**MOXD1 DBH-like monooxygenase protein 1 in Homo sapiens**

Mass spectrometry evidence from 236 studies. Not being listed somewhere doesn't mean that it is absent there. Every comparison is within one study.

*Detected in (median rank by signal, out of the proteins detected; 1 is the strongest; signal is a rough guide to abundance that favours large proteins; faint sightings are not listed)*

• SK-N-SH cells  no. 460 of 3300 (1 study)
• kidney organoids  no. 620 of 4200 (1 study)
• Tig120 fibroblasts  no. 560 of 3500 (1 study)
• pancreatic stroma  no. 760 of 5300 (1 study)
• SK-N-SH cells (Homo sapiens with West Nile virus)  no. 610 of 3200 (1 study)
• SK-N-SH cells (Homo sapiens with Japanese encephalitis virus)  no. 680 of 3200 (1 study)
• HSMM-C3 cells  no. 940 of 4100 (1 study)
• proximal tubular epithelial cells  no. 1200 of 6400 (1 study)
• iPSC-derived neuronal cells  no. 1300 of 7600 (1 study)
• fibroblasts (Homo sapiens with Human betaherpesvirus 5)  no. 1300 of 6900 (1 study)
• dermal fibroblasts  no. 1300 of 5700 (9 studies, middle half 970 to 1700)
• epiretinal membrane  no. 580 of 1200 (1 study)
• cortical organoids  no. 1300 of 5500 (2 studies, 840 to 1800)
• HFFF-TERT fibroblasts  no. 1500 of 6900 (2 studies, 1100 to 1800)
• iPSC-derived cardioids  no. 1200 of 4600 (1 study)
• fibroblasts  no. 1300 of 5700 (6 studies, 850 to 3000)
• HFFF-TERT fibroblasts (Homo sapiens with Vaccinia virus)  no. 1600 of 6900 (2 studies, 1100 to 2000)
• U251 cells  no. 1400 of 5400 (3 studies, 1200 to 2900)
• BJ fibroblasts  no. 980 of 2500 (1 study)
• glioblastoma primary cells  no. 1100 of 3200 (1 study)
• HFFF2 cells  no. 1700 of 6700 (1 study)
• IMR-90 cells  no. 1800 of 7500 (1 study)
• fibroblastic foci  no. 1100 of 2700 (1 study)
• HFFF-TERT fibroblasts (Homo sapiens with human cytomegalovirus)  no. 1700 of 5800 (1 study)
• cultured adipocytes  no. 1700 of 6000 (1 study)
• iPSC-derived astrocytes (Homo sapiens with JC polyomavirus)  no. 1900 of 7600 (1 study)
• SK-N-SH cells (Homo sapiens with Severe acute respiratory syndrome coronavirus 2)  no. 1500 of 4600 (1 study)
• white matter  no. 1300 of 3600 (1 study)
• DKFZ-BT66 cells  no. 1700 of 5700 (1 study)
• adrenal gland  no. 1900 of 6900 (2 studies, 1600 to 2200)
• mesangial cells  no. 1900 of 6800 (1 study)
• nasal mucosa  no. 1600 of 4000 (1 study)
• HFF-1 cells  no. 1700 of 4700 (4 studies, 670 to 2500)
• iPSC-derived astrocytes  no. 2100 of 6800 (4 studies, 120 to 2200)
• RD cells  no. 2200 of 7700 (2 studies, 1900 to 2500)
• HFF-1 cells (Homo sapiens with Human betaherpesvirus 5)  no. 1900 of 5100 (1 study)
• coronary artery smooth muscle cells  no. 1600 of 3600 (2 studies, 1400 to 1700)
• skin fibroblasts  no. 1700 of 4300 (6 studies, 1300 to 2100)
• astrocytes  no. 2000 of 5600 (1 study)
• gingival fibroblasts (Homo sapiens with Human alphaherpesvirus 1)  no. 2000 of 5200 (1 study)
• kidney  no. 2000 of 5400 (2 studies, 1800 to 2200)
• iPSC-derived neural cells  no. 2500 of 8300 (1 study)
• mesenchymal stem cells  no. 2200 of 6300 (1 study)
• bile duct  no. 1900 of 4600 (1 study)
• foreskin fibroblasts  no. 2000 of 5100 (2 studies, 2000 to 2100)
• osteoblasts  no. 2400 of 7100 (1 study)
• cytotrophoblast progenitor cells  no. 1600 of 2900 (1 study)
• adipocytes  no. 1600 of 3000 (1 study)
• BJ-5ta cells  no. 2300 of 6400 (1 study)
• SGBS preadipocytes  no. 1500 of 2600 (1 study)
• IGROV1 cells  no. 2200 of 5200 (1 study)
• MRC-5 cells  no. 2400 of 5900 (1 study)
• osteosarcoma cells  no. 2600 of 7100 (1 study)
• tumor  no. 2400 of 6200 (1 study)
• ReN-derived astrocytes  no. 1500 of 2300 (1 study)
• kidney tubulointerstitium  no. 2600 of 6800 (1 study)
• head and neck squamous cell carcinoma tumor  no. 3000 of 9200 (1 study)
• hippocampal graft (Homo sapiens with Mus musculus)  no. 2800 of 7600 (1 study)
• pancreatic tumor  no. 3000 of 8200 (2 studies, 1800 to 4200)
• 3D bone model  no. 1900 of 3300 (1 study)
• myotubes  no. 2300 of 4800 (1 study)
• fibroblasts (Homo sapiens with human cytomegalovirus)  no. 2800 of 6600 (1 study)
• RH36 cells  no. 2200 of 4300 (1 study)
• temporal cortex  no. 2400 of 4800 (2 studies, 1900 to 2800)
• astrocytes (Homo sapiens with Human immunodeficiency virus 1 with Severe acute respiratory syndrome coronavirus 2)  no. 2600 of 5600 (1 study)
• myospheres  no. 1700 of 2500 (1 study)
• ARPE-19 cells  no. 3200 of 8300 (1 study)
• adipose-derived stem cells  no. 1900 of 3100 (1 study)
• dentate gyrus  no. 2500 of 4900 (1 study)
• melanoma  no. 3000 of 7400 (2 studies, 2400 to 3700)
• MRC-5 cells (Homo sapiens with Simian adenovirus Y25 with Severe acute respiratory syndrome coronavirus 2)  no. 2800 of 5900 (1 study)
• astrocytes (Homo sapiens with Severe acute respiratory syndrome coronavirus 2)  no. 2700 of 5600 (1 study)
• fibroblasts (Homo sapiens with Murine respirovirus)  no. 3100 of 7300 (1 study)
• kidney cortex  no. 2800 of 6200 (1 study)
• dental pulp stem cells  no. 2400 of 4400 (1 study)
• SNU-423 cells  no. 2900 of 6600 (1 study)
• synovial fibroblasts  no. 2800 of 6000 (1 study)
• brain  no. 2300 of 3800 (1 study)
• A-498 cells  no. 3200 of 7400 (1 study)
• prefrontal cortex  no. 3400 of 8500 (1 study)
• U2OS cells  no. 3600 of 9000 (2 studies, 1800 to 5300)
• cardiac microtissue  no. 2200 of 3300 (1 study)
• cerebral cortex  no. 2900 of 5600 (3 studies, 1200 to 3700)
• exocrine pancreas parenchyma  no. 3000 of 5900 (1 study)
• SK-MEL-28 cells  no. 4100 of 11000 (1 study)
• RCC4 cells  no. 3100 of 6300 (1 study)
• lung  no. 3700 of 8800 (3 studies, 2200 to 4300)
• lung tumor  no. 3100 of 5900 (2 studies, 2700 to 3400)
• hippocampus  no. 2800 of 4700 (2 studies, 2100 to 3400)
• CHME3 cells  no. 2500 of 3800 (1 study)
• 1BR3-hTERT cells  no. 3500 of 7400 (1 study)
• PC-3 cells  no. 3700 of 7900 (2 studies, 1800 to 5500)
• endometrium  no. 2600 of 4000 (1 study)
• ES-2 cells  no. 2900 of 4800 (1 study)
• pancreatic neuroendocrine neoplasm  no. 3500 of 7000 (1 study)
• SK-N-BE(2) cells  no. 3600 of 7600 (1 study)
• skin  no. 3100 of 5400 (1 study)
• bone marrow mesenchymal stem cells  no. 3500 of 7100 (1 study)
• lentoid bodies  no. 3900 of 8700 (1 study)
• HEK293 cells  no. 3700 of 7300 (15 studies, middle half 3000 to 4300)
• renal proximal tubular epithelial cells (Homo sapiens with BK polyomavirus)  no. 3700 of 7500 (1 study)
• tonsil  no. 3100 of 5000 (1 study)
• GAMG cells  no. 3500 of 6600 (1 study)
• HMC3 cells  no. 3900 of 8100 (2 studies, 2900 to 4900)
• renal proximal tubular epithelial cells  no. 3800 of 7500 (1 study)
• iPSC-derived neurons  no. 3700 of 6600 (1 study)
• midbrain organoids  no. 3600 of 6300 (1 study)
• cerebral organoids  no. 3600 of 6100 (2 studies, 3200 to 4000)
• glioblastoma  no. 4200 of 8300 (2 studies, 3700 to 4600)
• ovarian clear cell carcinoma cells  no. 3600 of 6100 (1 study)
• iPSC-derived myoblasts  no. 3500 of 5700 (1 study)
• liver  no. 3200 of 4600 (1 study)
• WM239A cells  no. 4000 of 7200 (1 study)
• entorhinal cortex  no. 3300 of 4800 (1 study)
• pericytes  no. 3900 of 6500 (1 study)
• HEK293T cells  no. 4300 of 7800 (9 studies, middle half 2800 to 5100)
• thoracic aorta  no. 4000 of 6800 (1 study)
• HFFF-TERT fibroblasts (Homo sapiens with Human betaherpesvirus 5)  no. 4100 of 7000 (2 studies, 3100 to 5100)
• pericytes (Homo sapiens with Human immunodeficiency virus 1 with Severe acute respiratory syndrome coronavirus 2)  no. 4000 of 6500 (1 study)
• CA1 region of hippocampus  no. 3600 of 5300 (1 study)
• embryoid bodies  no. 4700 of 9000 (1 study)
• Hep3B2.1-7 cells  no. 4100 of 6600 (1 study)
• DKFZ-BT40 cells  no. 3900 of 5600 (1 study)
• colorectal tumor  no. 4600 of 8000 (2 studies, 4200 to 5000)
• prostate cancer cells  no. 5100 of 9600 (1 study)
• T-REx-293 cells  no. 4900 of 8900 (1 study)
• pericytes (Homo sapiens with Severe acute respiratory syndrome coronavirus 2)  no. 4200 of 6500 (1 study)
• ovarian tumor  no. 4200 of 6400 (1 study)
• HEK293 Flp-In cells  no. 4900 of 8400 (1 study)
• HFFF2 cells (Homo sapiens with Human betaherpesvirus 5)  no. 4400 of 6800 (1 study)
• HAP1 cells  no. 5200 of 9000 (2 studies, 3900 to 6600)
• Flp-In T-REx 293 cells  no. 5000 of 8300 (1 study)
• liver metastasis  no. 4900 of 7000 (1 study)
• iPSC-derived dopaminergic neurons  no. 5800 of 8800 (1 study)
• MDA-MB-468 cells  no. 6600 of 11000 (1 study)
• embryonic stem cells  no. 6100 of 9000 (1 study)
• iPSC-derived cardiomyocytes  no. 6900 of 11000 (1 study)

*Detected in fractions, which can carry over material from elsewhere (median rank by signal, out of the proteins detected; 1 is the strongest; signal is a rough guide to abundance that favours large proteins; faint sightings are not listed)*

• dermal fibroblasts, extracellular matrix  no. 24 of 1400 (1 study)
• foreskin fibroblasts, nucleus  no. 240 of 4500 (1 study)
• HFFF-TERT fibroblasts, cell surface  no. 160 of 1900 (2 studies, 97 to 220)
• RPE-1 cells, cell-derived extracellular matrix  no. 140 of 1200 (1 study)
• iPSC-derived astrocytes, extracellular vesicles  no. 280 of 3600 (1 study)
• glioblastoma cells, mitochondria-associated membranes  no. 400 of 7500 (1 study)
• NLF cells, plasma membrane  no. 330 of 4300 (1 study)
• iPSC-derived astrocytes, extracellular vesicles (Homo sapiens with JC polyomavirus)  no. 360 of 3600 (1 study)
• iPSC-derived cardiac fibroblast matrix, decellularized extracellular matrix  no. 590 of 5700 (1 study)
• fibroblasts, mitochondria  no. 410 of 2300 (1 study)
• ARH-77 cells, cell surface  no. 430 of 2500 (1 study)
• glioma cells, extracellular vesicles  no. 270 of 980 (1 study)
• LAPC-4 cells, extracellular vesicles  no. 680 of 5600 (1 study)
• virions (Human betaherpesvirus 5 with Homo sapiens)  no. 480 of 2800 (1 study)
• ASC52telo cells, extracellular vesicles  no. 590 of 3700 (1 study)
• plasma cells, cell surface  no. 580 of 3500 (1 study)
• vascular smooth muscle cells, extracellular vesicles  no. 620 of 3900 (1 study)
• HEK293T cells, extracellular vesicles  no. 470 of 2100 (2 studies, 450 to 490)
• lung, extracellular vesicles  no. 450 of 1800 (1 study)
• HEK293 cells, culture medium  no. 380 of 1300 (1 study)
• fibroblasts, organelles  no. 920 of 6700 (1 study)
• pancreatic stellate cells, cell surface  no. 480 of 1800 (1 study)
• white matter, extracellular vesicles  no. 740 of 3500 (1 study)
• fibroblasts, organelles (Homo sapiens with Murine respirovirus)  no. 1000 of 6700 (1 study)
• T128 cells, cell surface  no. 670 of 2800 (1 study)
• L363 cells, cell surface  no. 700 of 3000 (1 study)
• amniotic fluid, extracellular vesicles  no. 980 of 4100 (2 studies, 650 to 1300)
• IMR-90 cells, insoluble fraction  no. 1500 of 7300 (1 study)
• engineered vascular tissue, ECM-enriched extract (guanidine)  no. 1900 of 7800 (1 study)
• HEK293 cells, mitochondria  no. 2000 of 7000 (2 studies, 1900 to 2100)
• fibroblasts, nucleus  no. 1900 of 6600 (1 study)
• engineered vascular tissue, soluble extract  no. 2400 of 8100 (1 study)

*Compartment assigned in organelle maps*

• plasma membrane (UniProt gives endoplasmic reticulum)  U2OS cells, Flp-In 293 cells, HEK293 cells, SGBS preadipocytes

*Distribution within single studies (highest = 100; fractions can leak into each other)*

• autonomic ganglia cancer cell lines 100, central nervous system cancer cell lines 58, thyroid cancer cells 33, pleura cancer cell lines 31, down to biliary tract cancer cell lines 4
• hCMEC/D3 cells plasma membrane 100, hCMEC/D3 cells crude membranes 55, HBMEC/ciB cells plasma membrane 17, HBMEC/ciB cells crude membranes 10
• foreskin fibroblasts 100, embryoid bodies 9, induced pluripotent stem cells 8
• foreskin fibroblasts 100, embryoid bodies 42, embryonic stem cells 20
• foreskin fibroblasts 100, embryoid bodies 13, embryonic stem cells 13
• RPMI-7951 cells 100, SK-MEL-3 cells 54, SK-MEL-1 cells 18, A375 cells 12, down to G-361 cells 7
• GIN31 cells 100, astrocytes 36, GIN8 cells 31, GIN28 cells 11
• GIN31 cells membranes 100, astrocytes membranes 81, GIN8 cells membranes 60, GIN28 cells membranes 27
• IGROV1 cells 100, ES-2 cells 65, SK-OV-3 cells 21, CaOV3 cells 8
• fractions of HEK293T cells: REEP5-positive ER membrane vesicles 100, microsomes 38, whole 22
• fractions of HEK293T cells: SEC61b-positive ER membrane vesicles 100, microsomes 51, whole 32

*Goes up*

• 6 Gy irradiation (48 h) vs untreated, in PBRM1 knockout cells [human 1BR3-hTERT immortalized fibroblasts]: 1.8-fold (n=2)
• vemurafenib (24 h) vs untreated [human A375 melanoma cells]: 1.9-fold (n=3)
• EBV infection (2 days) vs uninfected [primary B cells isolated from human peripheral blood and cultured]: 1.7-fold (n=3)
• EBV infection (4 days) vs uninfected [primary B cells isolated from human peripheral blood and cultured]: 4-fold (n=3)
• EBV infection (7 days) vs uninfected [primary B cells isolated from human peripheral blood and cultured]: 4.8-fold (n=3)
• EBV infection (14 days) vs uninfected [primary B cells isolated from human peripheral blood and cultured]: 6.3-fold (n=3)
• EBV infection (28 days) vs uninfected [primary B cells isolated from human peripheral blood and cultured]: 5.5-fold (n=3)
• day 25 vs day 0 of differentiation [human cerebral organoids derived from stem cells]: 1.5-fold (n=4)
• day 43 vs day 0 of differentiation [human cerebral organoids derived from stem cells]: 1.4-fold (n=4)
• day 70 vs day 0 of differentiation [human cerebral organoids derived from stem cells]: 2.1-fold (n=4)
• day 120 vs day 0 of differentiation [human cerebral organoids derived from stem cells]: 2.3-fold (n=4)
• cortical organoids (IDMA medium) vs undifferentiated iPSCs [10-week cortical organoids differentiated from human induced pluripotent stem cells vs human induced pluripotent stem cells (UCLiOO017-A-1 line)]: quantified only in IDMA organoid (n=3)
• cortical organoids (BrainPhys medium) vs undifferentiated iPSCs [10-week cortical organoids differentiated from human induced pluripotent stem cells vs human induced pluripotent stem cells (UCLiOO017-A-1 line)]: quantified only in BrainPhys organoid (n=3)
• conversion into adipocyte-like cells vs non-converted fibroblasts [normal human dermal fibroblasts cultured in vitro]: 1.7-fold (n=6)
• embryoid body differentiation vs undifferentiated stem cells [embryoid bodies differentiated from human H9 embryonic stem cells vs human H9 embryonic stem cells]: 2-fold (n=3)
• ATP5F1B knockout vs wild type [human HEK293 cells]: 2-fold (n=3)
• chronic heat stress 39 °C for 4 days vs 37 °C, wild type [human HEK293T cells]: 2.4-fold (n=3)
• chronic heat stress 39 °C for 4 days vs 37 °C, Hsp90α knockout [human HEK293T cells]: 2.3-fold (n=3)
• chronic heat stress 39 °C for 4 days vs 37 °C, Hsp90β knockout [human HEK293T cells]: 2.2-fold (n=3)
• DMAC1 knockout vs wild type [human HEK293T cells]: 2.1-fold (n=3)
• NDUFA8 knockout vs wild type [human HEK293T cells]: 2.1-fold (n=3)
• NDUFB10 knockout vs wild type [human HEK293T cells]: 1.6-fold (n=3)
• TIMMDC1 knockout vs wild type [human HEK293T cells]: 1.6-fold (n=3)
• replicative senescent vs proliferative, both ATP-supplemented [NP-40-insoluble fraction of human IMR90 lung fibroblasts]: 1.5-fold (n=4)
• Ngn2-induced neurons (18 days) vs hiPSCs [human hiPSC-derived Ngn2-induced neurons vs human hiPSCs]: 16-fold (n=2)
• day 60 vs day 5 of maturation, cTnC D65A mutant [human iPSC-derived cardiomyocytes]: quantified only in D65A day 60 flat (n=3)
• day 17 of differentiation vs day 0 [human induced pluripotent stem cells differentiated into keratinocytes in culture]: 4-fold (n=5)
• day 34 vs day 22 of differentiation [kidney organoids differentiated from human induced pluripotent stem cells]: 3.5-fold (n=3)
• TGF-β1 (24 h) vs untreated [culture medium of human kidney PDGFRβ+ mesenchymal cells]: 1.5-fold (n=3)
• YKL-06-102 (24 h) vs DMSO [human MM.1S multiple myeloma cells]: 1.8-fold (n=2)
• DOT1L inhibitor plus EZH2 inhibitor vs DMSO [human OCI-Ly18 diffuse large B cell lymphoma cells]: quantified only in Combination (n=4)
• day 3 vs day 0 of neuronal induction, 2D culture [human ReNcell neural stem cells differentiated into neurons]: 2.6-fold (n=2)
• day 8 vs day 0 of neuronal induction, 2D culture [human ReNcell neural stem cells differentiated into neurons]: 3.8-fold (n=2)
• day 18 vs day 0 of neuronal induction, 2D culture [human ReNcell neural stem cells differentiated into neurons]: 2.5-fold (n=2)
• day 3 vs day 0 of neuronal induction, 3D culture [human ReNcell neural stem cells differentiated into neurons]: 1.7-fold (n=2); this study has 2 more such comparisons
• differentiated vs undifferentiated, wild type [human SH-SY5Y neuroblastoma cells]: 1.5-fold (n=3)
• heterozygous USP7 knockout vs wild type, differentiated [human SH-SY5Y neuroblastoma cells]: 1.8-fold (n=3)
• retinoic acid in 10% FBS for 6 days vs undifferentiated [human SH-SY5Y neuroblastoma cells]: 3.5-fold (n=3)
• differentiation for 10 days vs undifferentiated, wild type [human SH-SY5Y neuroblastoma cells]: 2.2-fold (n=3)
• 3D culture vs 2D culture [human SK-HEP-1 hepatocellular carcinoma cells]: 4.5-fold (n=4)
• day 90 vs day 60 [intact dorsal forebrain-enriched telencephalic organoids grown from human H9 embryonic stem cells]: 2.1-fold (n=3)
• aging vs control [human WI-38 fibroblast cells]: 2.4-fold

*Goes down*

• adrenocortical tumour vs normal adrenal tissue [adrenal gland tissue from children]: 4.5-fold (n=32)
• term vs second trimester gestation [extracellular vesicles isolated from human amniotic fluid]: 5.8-fold (n=6)
• osteogenic induction for 14 days vs growth medium (day 0), control shRNA cells [human ASC/TERT1 adipose-derived mesenchymal stem cells carrying a control shRNA vector]: 2.3-fold (n=3)
• SARS-CoV-2 infection vs mock [primary human brain astrocytes cultured from healthy cortical tissue]: 1.7-fold (n=3)
• HIV-1 and SARS-CoV-2 co-infection vs mock [primary human brain astrocytes cultured from healthy cortical tissue]: 1.6-fold (n=3)
• KRAS G13D vs wild-type KRAS expression [human HEK293 Flp-In T-REx cells with tetracycline-induced KRAS-APEX2 fusion]: 1.6-fold (n=3)
• E326K GCase overexpression vs empty vector [human Flp-In T-REx HEK293 cells inducibly expressing V5-FLAG-tagged GCase or empty vector]: 1.4-fold (n=2)
• L444P GCase overexpression vs empty vector [human Flp-In T-REx HEK293 cells inducibly expressing V5-FLAG-tagged GCase or empty vector]: 1.4-fold (n=2)
• BI03058451 (1 µM, 24 h) vs DMSO [human HEK293 cells]: 1.3-fold (n=3)
• CC-885 (1 µM, 24 h) vs DMSO [human HEK293 cells]: 1.3-fold (n=3)
• hypoxia (1% O2, 1 week) vs normoxia (21% O2) [human HEK293 wild-type cells]: 1.6-fold (n=3)
• doxycycline-induced SPG7 E409Q vs uninduced (DMSO) [human HEK cells with inducible His-tagged SPG7]: 1.5-fold (n=5)
• HCMV infection (48 h) vs mock, in wild-type cells [human HFF-1 foreskin fibroblasts]: 1.8-fold (n=4)
• HCMV infection (72 h) vs mock, in wild-type cells [human HFF-1 foreskin fibroblasts]: 2.5-fold (n=4)
• HCMV infection (48 h) vs mock, in ZAP knockout cells [human HFF-1 foreskin fibroblasts]: 2-fold (n=4)
• HCMV infection (72 h) vs mock, in ZAP knockout cells [human HFF-1 foreskin fibroblasts]: 2.7-fold (n=4)
• monkeypox virus infection (24 h) vs mock infection (24 h) [human HFF-1 foreskin fibroblast cells]: 2.1-fold (n=5)
• vaccinia virus 12 h vs 18 h mock [human HFFF-TERT fibroblasts]: 1.4-fold (n=3)
• vaccinia virus 18 h vs 18 h mock [human HFFF-TERT fibroblasts]: 1.4-fold (n=3)
• vaccinia virus infection (18 h) vs mock [human HFFF-TERT fibroblasts, cell-surface glycoprotein enrichment]: 1.4-fold (n=2)
• Torin2 (24 h) vs DMSO [human HMC3 microglial cells]: 1.7-fold (n=3)
• hydrogen peroxide (2 h, lysed 24 h later) vs untreated [proliferative early-passage human IMR90 lung fibroblasts]: 2.1-fold (n=3)
• iPSC 201B7 vs parental dermal fibroblasts [human induced pluripotent stem cells 201B7 vs human dermal fibroblasts HDF1388 in culture]: 100-fold (n=3)
• passage 0 vs day 17 of differentiation [human induced pluripotent stem cells differentiated into keratinocytes in culture]: 3-fold (n=5)
• large cell carcinoma vs adenocarcinoma [early-stage non-small cell lung cancer tumours]: 1.4-fold (n=22)
• large cell neuroendocrine carcinoma vs adenocarcinoma [early-stage non-small cell lung cancer tumours]: 1.4-fold (n=10)
• IGF1 supplementation vs none, day 3 of differentiation [primary human myotubes differentiated in culture from skeletal muscle myoblasts in serum-free medium]: 2.1-fold (n=4)
• IGF1 supplementation vs none, day 5 of differentiation [primary human myotubes differentiated in culture from skeletal muscle myoblasts in serum-free medium]: 2.5-fold (n=4)
• IGF1 supplementation vs none, day 8 of differentiation [primary human myotubes differentiated in culture from skeletal muscle myoblasts in serum-free medium]: 2.6-fold (n=4)
• IGF1 supplementation vs none, day 9 of differentiation [primary human myotubes differentiated in culture from skeletal muscle myoblasts in serum-free medium]: 2.3-fold (n=4); this study has 2 more such comparisons
• compound T (48 h) vs DMSO [human PC3 cells]: 1.6-fold (n=3)
• 10 µM ALGERNON (72 h) vs untreated [human U251 glioblastoma cells]: 1.5-fold (n=3)
• CPSF6 knockdown vs non-silencing control, both at 37 °C [human U-2 OS osteosarcoma cells]: 2.5-fold (n=4)
• CPSF6 knockdown vs non-silencing control, both at 39 °C [human U-2 OS osteosarcoma cells]: 1.9-fold (n=4)
• 32 °C vs 37 °C in non-silencing control cells [human U-2 OS osteosarcoma cells]: 2.9-fold (n=4)

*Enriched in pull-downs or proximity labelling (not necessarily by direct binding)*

• anti-PD-L1 proximity biotinylation pull-down vs IgG1 isotype control [streptavidin pull-downs of surface proximity-biotinylated proteins from human BLM melanoma cells]: 3-fold (n=3)
• wild-type GCase pull-down vs empty vector control [anti-FLAG pull-downs from human Flp-In T-REx HEK293 cells inducibly expressing V5-FLAG-tagged GCase or empty vector]: 14-fold (n=2)
• E326K GCase pull-down vs empty vector control [anti-FLAG pull-downs from human Flp-In T-REx HEK293 cells inducibly expressing V5-FLAG-tagged GCase or empty vector]: 14-fold (n=2)
• L444P GCase pull-down vs empty vector control [anti-FLAG pull-downs from human Flp-In T-REx HEK293 cells inducibly expressing V5-FLAG-tagged GCase or empty vector]: 12-fold (n=2)
• biotinylated glycoproteins vs non-biotinylated background, parental cells [cell surface of human 293T cells]: 81-fold (n=4)
• biotinylated glycoproteins vs non-biotinylated background, TECPR2 mutant cells [cell surface of human 293T cells]: 290-fold (n=4)
• EMC1-myc (Bpa variants) pull-down vs empty vector control [anti-myc pull-downs from human HEK293T cells]: 3.9-fold (n=4)
• anti-AAK1 IP from wild-type vs AAK1 knockout cells [anti-AAK1 immunoprecipitates from human hTERT RPE1 cells]: 5.8-fold (n=4)
• miniTurbo-mCherry-p62 proximity labelling vs mCherry-p62 without miniTurbo [streptavidin pull-downs of biotinylated proteins from human RPE1 cells stably expressing mCherry-p62]: 2.6-fold (n=4)

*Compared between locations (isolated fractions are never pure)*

• P1 subpopulation vs unfractionated bulk sEVs [Homo sapiens cardiac progenitor cells extracellular vesicles]: 2-fold higher (n=4)
• isolated cerebral vessels vs bulk cortical tissue [cortical brain tissue of healthy adult humans]: 3.3-fold lower (n=4)
• cultured fibroblasts vs cultured keratinocytes [Homo sapiens]: quantified only in fibroblasts (n=5)
• fibroblasts vs embryonic stem cells [Homo sapiens]: 4.7-fold higher (n=3)
• fibroblasts vs iPSCs [Homo sapiens]: 13-fold higher (n=3)
• foreskin fibroblasts vs H9 embryonic stem cells [Homo sapiens]: 4.8-fold higher (n=3)
• foreskin fibroblasts vs HS980 embryonic stem cells [Homo sapiens]: 7.6-fold higher (n=3)
• nuclear vs cytoplasmic fraction, mock-infected [Homo sapiens foreskin fibroblasts]: 14-fold higher (n=3)
• HBMEC/ciB vs hCMEC/D3 plasma membrane [Homo sapiens plasma membrane]: 5.8-fold lower (n=3)
• plasma membrane vs crude membrane in hCMEC/D3 cells [Homo sapiens hCMEC/D3 cells]: 1.7-fold higher (n=3)
• nuclear fraction vs cytoplasmic fraction [Homo sapiens HEK293F cells]: 4-fold higher (n=4)
• microsomes vs cell lysate [human HEK293T cells expressing cleavable epitope-tagged SEC61b]: 1.5-fold higher (n=3)